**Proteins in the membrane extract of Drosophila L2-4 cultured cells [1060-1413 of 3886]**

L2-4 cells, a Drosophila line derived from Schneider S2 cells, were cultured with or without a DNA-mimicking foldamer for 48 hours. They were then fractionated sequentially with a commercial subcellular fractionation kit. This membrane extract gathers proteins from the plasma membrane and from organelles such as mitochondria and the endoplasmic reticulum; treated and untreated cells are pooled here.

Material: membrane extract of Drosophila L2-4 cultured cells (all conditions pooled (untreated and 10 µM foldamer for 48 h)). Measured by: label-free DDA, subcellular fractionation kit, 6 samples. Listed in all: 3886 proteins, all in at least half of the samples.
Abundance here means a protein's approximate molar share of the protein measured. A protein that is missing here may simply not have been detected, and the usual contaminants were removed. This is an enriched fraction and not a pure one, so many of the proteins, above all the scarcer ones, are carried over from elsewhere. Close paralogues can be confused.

| symbol | name | share (ppm) | found in |
| --- | --- | --- | --- |
| Dmel\CG8199 | 2-oxoisovalerate dehydrogenase subunit alpha | 110 | 6/6 |
| Csp | DnaJ homolog subfamily C member 5 homolog | 110 | 6/6 |
| Rab14 | Ras-related protein Rab-14 | 110 | 6/6 |
| Dmel\CG3609 | Trans-1,2-dihydrobenzene-1,2-diol dehydrogenase | 110 | 6/6 |
| pic | DNA damage-binding protein 1 | 110 | 6/6 |
| mRpL23 | Large ribosomal subunit protein uL23m | 110 | 6/6 |
| Rad23 | UV excision repair protein RAD23 | 110 | 6/6 |
| Pld3 | GM01519p | 110 | 6/6 |
| mora | Cysteine and histidine-rich domain-containing protein morgana | 110 | 6/6 |
| bl | Heterogeneous nuclear ribonucleoprotein K, isoform A | 110 | 6/6 |
| OstStt3 | Dolichyl-diphosphooligosaccharide--protein glycotransferase | 110 | 6/6 |
| mRpS6 | Small ribosomal subunit protein bS6m | 110 | 6/6 |
| Mcad | Medium-chain specific acyl-CoA dehydrogenase, mitochondrial | 110 | 6/6 |
| Flo2 | Flotillin 2, isoform F | 110 | 6/6 |
| Stim | Stromal interaction molecule homolog | 110 | 6/6 |
| Dmel\CG10418 | U6 snRNA-associated Sm-like protein LSm2 | 110 | 6/6 |
| PAPLA1 | LD21067p | 110 | 6/6 |
| Bub3 | Bub3, isoform A | 110 | 6/6 |
| Gip | Putative hydroxypyruvate isomerase | 110 | 6/6 |
| Arts | Artemis, isoform A | 110 | 6/6 |
| sau | Golgi phosphoprotein 3 homolog sauron | 110 | 6/6 |
| Grasp65 | Grasp65 | 110 | 6/6 |
| Uck | Uridine-cytidine kinase | 110 | 6/6 |
| Dmel\CG5290 | FI02004p | 110 | 6/6 |
| UGP | UTP--glucose-1-phosphate uridylyltransferase | 110 | 6/6 |
| Syx7 | LD23667p | 110 | 6/6 |
| Mgtor | Nucleoprotein TPR | 110 | 6/6 |
| EG:132E8.3 | EG:132E8.3 protein | 110 | 6/6 |
| Jheh1 | Epoxide hydrolase | 110 | 6/6 |
| Ubc10 | Ubiquitin-conjugating enzyme E2-18 kDa | 110 | 6/6 |
| Dmel\CG9281 | ATP-binding cassette sub-family F member 2 | 110 | 6/6 |
| Ufl1 | E3 UFM1-protein ligase 1 homolog | 110 | 6/6 |
| Surf4 | Surfeit locus protein 4 homolog | 110 | 6/6 |
| ND-B14.7 | Complex I-B14.7 | 110 | 6/6 |
| Mcm5 | DNA replication licensing factor Mcm5 | 110 | 6/6 |
| PIG-S | Phosphatidylinositol glycan anchor biosynthesis class S | 110 | 6/6 |
| tzn | Tenzing norgay, isoform B | 100 | 6/6 |
| mRpS25 | Small ribosomal subunit protein mS25 | 100 | 6/6 |
| p38b | Mitogen-activated protein kinase p38b | 100 | 6/6 |
| anon-WO0118547.398 | LD45254p | 100 | 6/6 |
| SPARC | BM-40 | 100 | 6/6 |
| Tango11 | Transport and Golgi organization protein 11 | 100 | 6/6 |
| Flo1 | Flotillin-1 | 100 | 6/6 |
| hfp | Poly(U)-binding-splicing factor hfp | 100 | 6/6 |
| Ppt1 | Palmitoyl-protein thioesterase 1 | 100 | 6/6 |
| anon-WO0172774.58 | LD47970p | 100 | 6/6 |
| AnxB11 | Annexin B11 | 100 | 6/6 |
| Pisd | Phosphatidylserine decarboxylase proenzyme, mitochondrial | 100 | 6/6 |
| Fs(2)Ket | Importin subunit beta | 100 | 6/6 |
| ras | Inosine-5'-monophosphate dehydrogenase | 100 | 6/6 |
| rush | Pleckstrin homology domain-containing family F member 1 homolog | 100 | 6/6 |
| Mec2 | Mec2 | 100 | 6/6 |
| levy | Levy, isoform A | 100 | 6/6 |
| CG33054-RB | ADP-ribose glycohydrolase OARD1 | 100 | 6/6 |
| Myo61F | Unconventional myosin IC | 100 | 6/6 |
| l(2)09851 | Lethal (2) 09851, isoform A | 100 | 6/6 |
| mEFTs | Elongation factor Ts, mitochondrial | 100 | 6/6 |
| mRpL45 | Large ribosomal subunit protein mL45 | 100 | 6/6 |
| mRpL51 | Large ribosomal subunit protein mL51 | 100 | 6/6 |
| alien | COP9 signalosome complex subunit 2 | 100 | 6/6 |
| Scamp | Secretory carrier-associated membrane protein | 100 | 6/6 |
| CSN6 | COP9 signalosome complex subunit 6 | 100 | 6/6 |
| Dmel\CG3663 | Isochorismatase domain-containing protein 1 | 100 | 6/6 |
| Dek | Dek, isoform A | 100 | 6/6 |
| GM130 | Golgi matrix protein 130 kD | 100 | 6/6 |
| Dmel\CG5515 | FI08802p | 100 | 6/6 |
| Alg11 | GDP-Man:Man(3)GlcNAc(2)-PP-Dol alpha-1,2-mannosyltransferase | 100 | 6/6 |
| Pp2B-14D | Serine/threonine-protein phosphatase 2B catalytic subunit 2 | 100 | 6/6 |
| orion | LD24308p | 100 | 6/6 |
| pix | Protein Pixie | 100 | 6/6 |
| DCTN2-p50 | Dynactin subunit 2 | 100 | 6/6 |
| ppl | Glycine cleavage system H protein, mitochondrial | 99 | 6/6 |
| ND-20 | Probable NADH dehydrogenase [ubiquinone] iron-sulfur protein 7, mitochondrial | 99 | 6/6 |
| Ldh | L-lactate dehydrogenase | 99 | 6/6 |
| mRpL44 | Mitochondrial ribosomal protein L44 | 99 | 6/6 |
| rl | Mitogen-activated protein kinase ERK-A | 99 | 6/6 |
| arg | Arginase | 99 | 6/6 |
| scramb2 | Phospholipid scramblase | 99 | 6/6 |
| Fis1 | Mitochondrial fission 1 protein | 99 | 6/6 |
| Lasp | LIM and SH3 domain protein Lasp | 99 | 6/6 |
| mRpS5 | Mitochondrial ribosomal protein S5, isoform A | 99 | 6/6 |
| Dmel\CG9330 | ATP-binding cassette sub-family F member 3 | 99 | 6/6 |
| AGO2 | Protein argonaute-2 | 99 | 6/6 |
| GC1 | Glutamate carrier 1, isoform A | 99 | 6/6 |
| Dmel\CG17271 | Uncharacterized protein, isoform A | 98 | 6/6 |
| Rpi | Ribose-5-phosphate isomerase | 98 | 6/6 |
| YME1L | ATP-dependent zinc metalloprotease YME1L | 98 | 6/6 |
| Der-1 | Derlin-1 | 98 | 6/6 |
| kuk | Kugelkern, isoform A | 98 | 6/6 |
| Arpc5 | Actin-related protein 2/3 complex subunit 5 | 98 | 6/6 |
| Mtx2 | LD33138p | 97 | 6/6 |
| Sqor | Sulfide:quinone oxidoreductase, mitochondrial | 97 | 6/6 |
| Gmppb | Mannose-1-phosphate guanylyltransferase catalytic subunit beta | 97 | 6/6 |
| CG1440-RC | Bleomycin hydrolase | 97 | 6/6 |
| lace | serine C-palmitoyltransferase | 97 | 6/6 |
| Klp10A | Kinesin-like protein Klp10A | 97 | 6/6 |
| SH3PX1 | Sorting nexin | 97 | 6/6 |
| Dmel\CG11771 | LD37516p | 96 | 6/6 |
| Vps37B | LD45836p | 96 | 6/6 |
| mRpL43 | Mitochondrial ribosomal protein L43 | 96 | 6/6 |
| Vamp7 | Vesicle-associated membrane protein 7 | 96 | 6/6 |
| Pvr | PDGF-and VEGF-receptor related, isoform O | 96 | 6/6 |
| Creld | RE58433p | 96 | 6/6 |
| FBgn | CG6094 protein | 96 | 6/6 |
| Rheb | GTP-binding protein Rheb homolog | 96 | 6/6 |
| LD24471 | LD24471p | 96 | 6/6 |
| Dmel\CG33523 | LP10490p | 95 | 6/6 |
| Non1 | Nucleolar GTP-binding protein 1 | 95 | 6/6 |
| sni | LD36273p | 95 | 6/6 |
| Gnpnat | Probable glucosamine 6-phosphate N-acetyltransferase | 95 | 6/6 |
| Usp5 | Ubiquitin carboxyl-terminal hydrolase | 95 | 6/6 |
| Dmel\CG15012 | GEO04055p1 | 95 | 6/6 |
| Mccc1 | GM14617p | 95 | 6/6 |
| Dpck | Dephospho-CoA kinase | 95 | 6/6 |
| Tim17b | Translocase of the inner mitochondrial membrane 17b, isoform A | 94 | 6/6 |
| mRpS29 | Small ribosomal subunit protein mS29 | 94 | 6/6 |
| Ptp61F | Tyrosine-protein phosphatase non-receptor type 61F | 94 | 6/6 |
| Dmel\CG13901 | Protein DPCD | 94 | 6/6 |
| polo | Serine/threonine-protein kinase polo | 94 | 6/6 |
| Wdfy2 | LD41958p | 94 | 6/6 |
| Pgi | Glucose-6-phosphate isomerase | 94 | 6/6 |
| Dmel\CG17266 | Peptidyl-prolyl cis-trans isomerase | 94 | 6/6 |
| ND-24 | NADH dehydrogenase (Ubiquinone) 24 kDa subunit, isoform A | 93 | 6/6 |
| UbcE2H | Ubiquitin-conjugating enzyme E2 H | 93 | 5/6 |
| C1GalTA | Glycoprotein-N-acetylgalactosamine 3-beta-galactosyltransferase 1 | 93 | 6/6 |
| Pex14 | Peroxisomal membrane protein PEX14 | 93 | 6/6 |
| AhcyL1 | Adenosylhomocysteinase-like 1 | 92 | 6/6 |
| mRpL28 | Large ribosomal subunit protein bL28m | 92 | 6/6 |
| RpS19b | Small ribosomal subunit protein eS19B | 92 | 6/6 |
| Dmel\CG1486 | Pyridoxal-dependent decarboxylase domain-containing protein 1 | 92 | 6/6 |
| nemy | Glutaminase | 92 | 6/6 |
| Kyat | FI04487p | 92 | 6/6 |
| Elp5 | Elongator complex protein 5 | 92 | 6/6 |
| CtsB1 | Cathepsin B1, isoform A | 92 | 6/6 |
| AIMP1 | AaRS-interacting multifunctional protein 1 | 91 | 6/6 |
| Rab39 | FI07418p | 91 | 6/6 |
| Mms19 | MMS19 nucleotide excision repair protein | 90 | 6/6 |
| CG10467-RA | Aldose 1-epimerase | 90 | 6/6 |
| Mtap | S-methyl-5'-thioadenosine phosphorylase | 90 | 6/6 |
| CG13601 | Putative OPA3-like protein CG13603 | 90 | 6/6 |
| Dci | Dodecenoyl-CoA delta-isomerase | 90 | 6/6 |
| CG4968 | Ubiquitin thioesterase otubain-like | 89 | 6/6 |
| ND-B18 | NADH dehydrogenase [ubiquinone] 1 beta subcomplex subunit 7 | 89 | 6/6 |
| Adi1 | Acireductone dioxygenase | 89 | 6/6 |
| Prps | Ribose-phosphate diphosphokinase | 89 | 6/6 |
| Dmel\CG14434 | CG14434-PA | 89 | 6/6 |
| Kdsr | 3-dehydrosphinganine reductase | 89 | 6/6 |
| hnRNP | Uncharacterized protein, isoform B | 89 | 6/6 |
| Dmel\CG15784 | IP13321p | 89 | 6/6 |
| Nup50 | Nuclear pore complex protein Nup50 | 89 | 6/6 |
| QIL1 | MICOS complex subunit MIC13 homolog QIL1 | 89 | 6/6 |
| ACC | Acetyl-CoA carboxylase | 89 | 6/6 |
| CIAPIN1 | Anamorsin homolog | 88 | 6/6 |
| Fam114A | FI01459p | 88 | 6/6 |
| fray | Non-specific serine/threonine protein kinase | 88 | 6/6 |
| bsk | Stress-activated protein kinase JNK | 88 | 6/6 |
| LpR1 | Lipophorin receptor 1, isoform K | 88 | 6/6 |
| ncd | Protein claret segregational | 87 | 6/6 |
| Nup358 | E3 SUMO-protein ligase RanBP2 | 87 | 6/6 |
| Map60 | LD02709p | 87 | 6/6 |
| ImpL2 | Neural/ectodermal development factor IMP-L2 | 86 | 6/6 |
| EB-SUN | FI16628p1 | 86 | 6/6 |
| Dmel\CG13097 | U3 small nucleolar ribonucleoprotein protein MPP10 | 86 | 6/6 |
| TM9SF2 | Transmembrane 9 superfamily member | 86 | 6/6 |
| MCTS1 | Malignant T-cell-amplified sequence 1 homolog | 86 | 6/6 |
| Dmel\CG4860 | Short-chain specific acyl-CoA dehydrogenase, mitochondrial | 85 | 6/6 |
| NAT1 | NAT1, isoform D | 85 | 6/6 |
| Lnpk | Endoplasmic reticulum junction formation protein lunapark | 85 | 6/6 |
| cora | Protein 4.1 homolog | 85 | 6/6 |
| msps | Protein mini spindles | 85 | 6/6 |
| Glycogenin | Glycogenin, isoform B | 85 | 6/6 |
| mRpL20 | Large ribosomal subunit protein bL20m | 85 | 6/6 |
| CG17593-RA | Coiled-coil domain-containing protein 47 | 85 | 6/6 |
| Mettl1 | tRNA (guanine-N(7)-)-methyltransferase | 85 | 6/6 |
| LD45253 | GEO11246p1 | 85 | 6/6 |
| Dmel\CG10098 | LD30995p | 85 | 6/6 |
| Fnta | Farnesyl transferase alpha, isoform A | 84 | 6/6 |
| GAA1 | Glycosylphosphatidylinositol anchor attachment 1 | 84 | 6/6 |
| RhoGAP92B | Rho GTPase-activating protein 92B | 84 | 6/6 |
| CSN4 | COP9 signalosome complex subunit 4 | 84 | 6/6 |
| Sccpdh2 | RH49330p | 84 | 6/6 |
| Pgls | Probable 6-phosphogluconolactonase | 84 | 6/6 |
| Mcm3 | DNA replication licensing factor Mcm3 | 84 | 6/6 |
| schlank | LD18904p | 84 | 6/6 |
| l(2)gl | Lethal(2) giant larvae protein | 84 | 6/6 |
| coro | Coronin | 84 | 6/6 |
| Ufd1 | Ubiquitin fusion degradation protein 1 homolog | 84 | 6/6 |
| CG5382 | Zinc finger protein-like 1 homolog | 84 | 6/6 |
| Dmel\CG7789 | 3'(2'),5'-bisphosphate nucleotidase 1 | 84 | 6/6 |
| mRpL55 | Large ribosomal subunit protein mL55 | 84 | 6/6 |
| Ilk | Integrin linked kinase, isoform A | 83 | 6/6 |
| Trabd | RE12073p | 83 | 6/6 |
| EG:63B12.11 | GEO02601p1 | 83 | 6/6 |
| CSN7 | COP9 signalosome complex subunit 7 | 83 | 6/6 |
| AP-1mu | Adaptor protein complex 1, mu subunit | 83 | 6/6 |
| Bdbt | Protein Bride of doubletime | 83 | 6/6 |
| LeuRS | Leucyl-tRNA synthetase | 83 | 6/6 |
| DCP1 | Decapping protein 1, isoform A | 83 | 6/6 |
| Ndc1 | Nucleoporin Ndc1 | 83 | 6/6 |
| slik | Sterile20-like kinase, isoform F | 82 | 6/6 |
| Dmel\CG5377 | FI07666p | 82 | 6/6 |
| ClpP | ATP-dependent Clp protease proteolytic subunit | 82 | 6/6 |
| Galphaq | G protein alpha q subunit | 82 | 6/6 |
| Dmel\CG16753 | LD46404p | 81 | 6/6 |
| Cchl | Holocytochrome c-type synthase | 81 | 6/6 |
| CG30185 | AaRS-interacting multifunctional protein 3 | 81 | 6/6 |
| Ero1L | Ero1-like protein | 81 | 6/6 |
| Fpps | Farnesyl pyrophosphate synthase | 81 | 6/6 |
| ND-39 | NADH dehydrogenase (Ubiquinone) 39 kDa subunit, isoform A | 81 | 6/6 |
| hts | Protein hu-li tai shao | 81 | 6/6 |
| nesd | Protein nessun dorma | 81 | 6/6 |
| CG11007 | Thioredoxin-related transmembrane protein 2 homolog | 81 | 6/6 |
| CG2200 | Probable alpha-aspartyl dipeptidase | 80 | 6/6 |
| U2af50 | Splicing factor U2AF 50 kDa subunit | 80 | 6/6 |
| Orct2 | Organic cation transporter-like protein | 80 | 6/6 |
| Dmel\CG2794 | PfkB domain-containing protein | 80 | 6/6 |
| ksh | Protein kish | 80 | 6/6 |
| l(2)tid | DnaJ homolog l(2)tid, mitochondrial | 80 | 6/6 |
| Dmel\CG6178 | Luciferin 4-monooxygenase | 80 | 6/6 |
| 38C.55 | Lysosomal Pro-X carboxypeptidase | 80 | 6/6 |
| Lam | Lamin Dm0 | 80 | 6/6 |
| Dmel\CG7182 | LD21269p | 80 | 6/6 |
| GMF | Glia maturation factor | 80 | 6/6 |
| Rpb5 | RPB5 homolog | 80 | 6/6 |
| Pbgs | Delta-aminolevulinic acid dehydratase | 80 | 6/6 |
| Snap24 | Synaptosomal-associated protein | 79 | 6/6 |
| CG7601 | Dehydrogenase/reductase SDR family protein 7-like | 79 | 6/6 |
| Gpdh1 | Glycerol-3-phosphate dehydrogenase [NAD(+)], cytoplasmic | 79 | 6/6 |
| Fen1 | Flap endonuclease 1 | 79 | 6/6 |
| lap | Phosphatidylinositol-binding clathrin assembly protein LAP | 79 | 6/6 |
| Sec20 | IP18173p | 78 | 6/6 |
| DhpD | Guanine deaminase | 78 | 6/6 |
| EloB | Elongin B | 78 | 6/6 |
| Dmel\CG34228 | HDC05827 | 78 | 6/6 |
| bur | Glutamine amidotransferase | 78 | 6/6 |
| CG11563-RA | Nucleolar protein 16 | 78 | 6/6 |
| Prp8 | Pre-mRNA processing factor 8 | 78 | 6/6 |
| Mtp | Microsomal triacylglycerol transfer protein | 78 | 6/6 |
| ced-6 | PTB domain-containing adapter protein ced-6 | 78 | 6/6 |
| Tbce | Tubulin-specific chaperone E | 78 | 6/6 |
| Mcm7 | DNA replication licensing factor Mcm7 | 77 | 6/6 |
| ND-30 | NADH dehydrogenase [ubiquinone] iron-sulfur protein 3, mitochondrial | 77 | 6/6 |
| grsm | GH27579p | 77 | 6/6 |
| Dmel\CG11200 | Carbonyl reductase, isoform A | 77 | 6/6 |
| Arl1 | ADP-ribosylation factor-like protein 1 | 77 | 6/6 |
| Gp150 | Gp150, isoform E | 77 | 6/6 |
| Sccpdh1 | AT14148p | 77 | 6/6 |
| wdb | Serine/threonine protein phosphatase 2A regulatory subunit | 77 | 6/6 |
| Men-b | Malic enzyme | 77 | 6/6 |
| Ssrp | FACT complex subunit Ssrp1 | 77 | 6/6 |
| Rab4 | Small monomeric GTPase | 76 | 6/6 |
| peng | Protein penguin | 76 | 6/6 |
| Dmel\CG15211 | RE01453p | 76 | 6/6 |
| l(2)SH0834 | FI06463p | 76 | 6/6 |
| iPLA2-VIA | Phospholipase A(2) | 76 | 6/6 |
| PP2A-B | Serine/threonine protein phosphatase 2A regulatory subunit | 76 | 6/6 |
| Pgam5 | Serine/threonine-protein phosphatase Pgam5, mitochondrial | 76 | 6/6 |
| pths | ATP-dependent RNA helicase DDX47 | 76 | 6/6 |
| Stt3A | Dolichyl-diphosphooligosaccharide--protein glycotransferase | 76 | 6/6 |
| mRpL15 | 39S ribosomal protein L15, mitochondrial | 75 | 6/6 |
| Cdc42 | Cdc42 homolog | 75 | 6/6 |
| kraken | Probable serine hydrolase | 75 | 6/6 |
| Dmel\CG3909 | Uncharacterized protein | 75 | 6/6 |
| Tep4 | Thioester-containing protein 4, isoform B | 75 | 6/6 |
| Spn42Dc | Serpin 42Dc, isoform A | 74 | 6/6 |
| Rbm13 | Protein MAK16 homolog | 74 | 6/6 |
| U2A | Probable U2 small nuclear ribonucleoprotein A' | 74 | 6/6 |
| Mkk4 | MAP kinase kinase 4, isoform A | 74 | 6/6 |
| CG9231 | UPF0389 protein CG9231 | 74 | 6/6 |
| Hsp23 | Heat shock protein 23 | 74 | 6/6 |
| Dmel\CG17233 | Uncharacterized protein, isoform H | 74 | 4/6 |
| D1 | Chromosomal protein D1 | 74 | 6/6 |
| GstE12 | Glutathione S transferase E12, isoform A | 73 | 6/6 |
| RpL24-like | Probable ribosome biogenesis protein RLP24 | 73 | 6/6 |
| Gpo-1 | Glycerol-3-phosphate dehydrogenase | 73 | 6/6 |
| spz | Protein spaetzle | 73 | 6/6 |
| CG17014 | LD01461p | 73 | 6/6 |
| mRpL47 | Large ribosomal subunit protein uL29m | 73 | 6/6 |
| Cpsf5 | Cleavage and polyadenylation specificity factor subunit 5 | 73 | 6/6 |
| Nrd1 | FI23714p1 | 73 | 6/6 |
| stai | RH02809p | 73 | 6/6 |
| Nepl3 | LD31822p | 73 | 6/6 |
| Dmel\CG8839 | LD05247p | 72 | 6/6 |
| mRpS9 | Mitochondrial ribosomal protein S9 | 72 | 6/6 |
| mRpL3 | Mitochondrial ribosomal protein L3 | 72 | 6/6 |
| Cbs | Cystathionine beta-synthase | 72 | 6/6 |
| aurB | Aurora kinase B | 72 | 6/6 |
| sle | Protein slender lobes | 72 | 6/6 |
| CG15014 | THUMP domain-containing protein 1 homolog | 71 | 6/6 |
| Dmel\CG12567 | LD01937p | 71 | 6/6 |
| BcDNA:LD24586 | Ribosome biogenesis regulatory protein | 71 | 6/6 |
| CG31879 | LD45607p | 71 | 6/6 |
| SkpA | GEO01111p1 | 71 | 6/6 |
| Dhx15 | ATP-dependent RNA helicase DHX15 homolog | 71 | 6/6 |
| Prpk | Non-specific serine/threonine protein kinase | 71 | 6/6 |
| Srp19 | Signal recognition particle 19 kDa protein | 71 | 6/6 |
| dSpb1 | Putative rRNA methyltransferase | 70 | 6/6 |
| Mccc2 | Probable methylcrotonoyl-CoA carboxylase beta chain, mitochondrial | 70 | 6/6 |
| Dmel\CG15717 | CG15717-PA | 70 | 6/6 |
| CG5033 | Ribosome biogenesis protein BOP1 homolog | 70 | 6/6 |
| Glys | Glycogen [starch] synthase | 70 | 6/6 |
| Vta1 | Vacuolar protein sorting-associated protein VTA1 homolog | 70 | 6/6 |
| PhLP2 | Phosducin-like protein 2 | 70 | 6/6 |
| Bet1 | Blocked early in transport 1, isoform A | 70 | 6/6 |
| l(3)80Fj | Lethal (3) 80Fj, isoform A | 70 | 6/6 |
| SP2637 | N-terminal amidohydrolase 1, isoform C | 70 | 6/6 |
| Cul2 | Cullin 2, isoform A | 69 | 6/6 |
| Tnpo | Transportin-1 | 69 | 6/6 |
| TM9SF3 | Transmembrane 9 superfamily member | 69 | 6/6 |
| Dmel\CG13850 | GH07286p | 69 | 6/6 |
| Pex11 | Peroxin 11 | 69 | 6/6 |
| Syx13 | LD27581p | 69 | 6/6 |
| mats | MOB kinase activator-like 1 | 69 | 6/6 |
| Not3 | CCR4-NOT transcription complex subunit 3, isoform A | 68 | 6/6 |
| rngo | AT13091p | 68 | 6/6 |
| ens | Ensconsin, isoform E | 68 | 6/6 |
| Membrin | Probable Golgi SNAP receptor complex member 2 | 68 | 6/6 |
| Nipsnap | Protein NipSnap | 68 | 6/6 |
| beg | Probable malonyl-CoA-acyl carrier protein transacylase, mitochondrial | 68 | 6/6 |
| Cpsf6 | Cleavage and polyadenylation specificity factor subunit 6 | 68 | 6/6 |
| Dmel\CG31098 | CHK domain-containing protein | 67 | 6/6 |
| mRpS26 | Small ribosomal subunit protein mS26 | 67 | 6/6 |
| pr | 6-pyruvoyl tetrahydrobiopterin synthase | 67 | 6/6 |
| mRpL30 | 39S ribosomal protein L30, mitochondrial | 67 | 6/6 |
| mRpL13 | Large ribosomal subunit protein uL13m | 67 | 6/6 |
| twin | Poly(A)-specific ribonuclease | 67 | 6/6 |
| Dmel\CG2246 | GH05377p | 67 | 6/6 |
| mRpL16 | 39S ribosomal protein L16, mitochondrial | 66 | 6/6 |
| Vps2 | RH72336p | 66 | 6/6 |
| Ugt302C1 | GM04645p | 66 | 6/6 |
| Sap-r | Saposin-related, isoform B | 66 | 6/6 |
| Aprt | Adenine phosphoribosyltransferase | 66 | 6/6 |
| CycT | Cyclin-T | 66 | 6/6 |
| Top2 | DNA topoisomerase 2 | 66 | 6/6 |
| Stam | Jak pathway signal transduction adaptor molecule | 66 | 6/6 |
| Dsp1 | High mobility group protein DSP1 | 66 | 6/6 |
| CG9132 | NECAP-like protein CG9132 | 66 | 6/6 |
| CtsF | Cathepsin F | 65 | 6/6 |
| smid | Smallminded protein | 65 | 6/6 |
| Dmel\CG3548 | Regulatory protein zeste | 65 | 6/6 |
| Dmel\CG7739 | RE36966p | 65 | 6/6 |
| DENR | Density-regulated protein homolog | 65 | 6/6 |
| vih | Ubiquitin-conjugating enzyme E2 C | 65 | 6/6 |
| Naprt | Nicotinate phosphoribosyltransferase | 65 | 6/6 |
| twf | Twinfilin | 65 | 6/6 |
| CCG31673 | Glyoxylate reductase/hydroxypyruvate reductase | 65 | 6/6 |
| Nazo | Protein Nazo | 65 | 6/6 |
| Prat | Amidophosphoribosyltransferase | 65 | 6/6 |
| Alg1 | ALG1, chitobiosyldiphosphodolichol beta-mannosyltransferase | 65 | 6/6 |
| CG4572-RC | Carboxypeptidase | 65 | 6/6 |
| Vps20 | Vacuolar protein sorting 20, isoform A | 64 | 6/6 |
| anon-87Ab | LD21727p | 64 | 6/6 |
| mRpL2 | Mitochondrial ribosomal protein L2 | 64 | 6/6 |
| parvin | GH23568p | 64 | 6/6 |